# Sus scrofa CNDP1 (Carnosine dipeptidase 1)

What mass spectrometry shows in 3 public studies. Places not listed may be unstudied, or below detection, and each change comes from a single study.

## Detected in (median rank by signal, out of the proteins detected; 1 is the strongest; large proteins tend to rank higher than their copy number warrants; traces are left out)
kidney; rank 150 of 3300 (1 study)
endometrium; rank 2000 of 5100 (1 study)

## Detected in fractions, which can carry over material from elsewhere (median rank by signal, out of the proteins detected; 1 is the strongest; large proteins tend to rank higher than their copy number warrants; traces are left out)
kidney, cytosol; rank 140 of 1600 (1 study)